**PA14_05850 (HTH-type transcriptional regulator TrpI) in Pseudomonas aeruginosa**

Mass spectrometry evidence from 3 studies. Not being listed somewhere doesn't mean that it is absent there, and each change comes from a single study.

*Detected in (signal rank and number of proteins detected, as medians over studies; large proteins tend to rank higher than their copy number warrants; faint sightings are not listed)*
- cultured cells	#2200 of 3600 (2 studies, 1900 to 2500)

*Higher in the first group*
- 10 h vs 1 h of growth [Pseudomonas aeruginosa PA14 liquid cultures]: 1.8-fold (n=4)

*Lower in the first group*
- nutrient-replete growth vs 48 h nitrogen starvation [Pseudomonas aeruginosa UCBPP-PA14 cells in MOPS minimal medium]: 2.1-fold (n=4)